HSPA8 (Uncharacterized protein), Cavia porcellus

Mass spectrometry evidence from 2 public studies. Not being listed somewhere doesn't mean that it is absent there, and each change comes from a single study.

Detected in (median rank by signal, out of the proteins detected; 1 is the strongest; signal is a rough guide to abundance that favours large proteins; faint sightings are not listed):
- retina — no. 14 of 6600 (1 study)
- choroid — no. 27 of 6700 (1 study)
- cochlea — no. 17 of 1300 (1 study)
- sclera — no. 40 of 6100 (1 study)